== Danio rerio Si:ch211-276i12.9 (si:ch211-276i12.9) ==

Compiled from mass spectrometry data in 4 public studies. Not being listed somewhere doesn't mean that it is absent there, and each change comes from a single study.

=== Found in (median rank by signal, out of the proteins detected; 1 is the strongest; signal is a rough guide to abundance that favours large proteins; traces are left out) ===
sperm	no. 1100 of 4700 (1 study)
larva	no. 1700 of 6000 (1 study)
embryo	no. 2000 of 7700 (1 study)
larval trunk	no. 2500 of 5700 (1 study)